== MSMEG_3477 (Possible inv protein), Mycolicibacterium smegmatis ==

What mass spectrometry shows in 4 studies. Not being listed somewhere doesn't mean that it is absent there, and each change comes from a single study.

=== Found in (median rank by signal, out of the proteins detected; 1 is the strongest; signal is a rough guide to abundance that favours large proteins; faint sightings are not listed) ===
- cultured cells; #890 of 2700 (4 studies, 740 to 1300)

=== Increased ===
- heat shock 45 °C for 3 h vs 37 °C, wild type, in Mycolicibacterium smegmatis MC2 155 cultures grown in 7H9 medium: 1.8x (n=3)

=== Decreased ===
- altRP complement vs ΔaltRP mutant, both zinc-limited, in Mycolicibacterium smegmatis mc2155 altRP deletion mutant complemented with altRP in trans cultures vs Mycolicibacterium smegmatis mc2155 altRP operon deletion mutant cultures: 4.2x (n=3)